## Pseudomonas aeruginosa PA4387 – Membrane protein FxsA

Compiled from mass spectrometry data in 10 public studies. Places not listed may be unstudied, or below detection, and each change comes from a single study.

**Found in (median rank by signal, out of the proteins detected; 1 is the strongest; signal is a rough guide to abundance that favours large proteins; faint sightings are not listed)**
* cultured cells (Pseudomonas aeruginosa with Pseudomonas phage WCHPA-P1) | rank 790 of 3400 (1 study)
* cultured cells | rank 1500 of 3300 (7 studies, 1100 to 2100)
* cultured cells (Pseudomonas aeruginosa with Pseudomonas phage phiKZ) | rank 1600 of 3000 (2 studies, 1100 to 2200)
* intracellular in epithelial cells (Pseudomonas aeruginosa with Homo sapiens) | rank 2500 of 4200 (1 study)

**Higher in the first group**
* carbenicillin (4 h) vs untreated 4 h control [Pseudomonas aeruginosa clinical isolate LESB58 grown in cation-adjusted Mueller-Hinton broth]: 2.3x (n=4)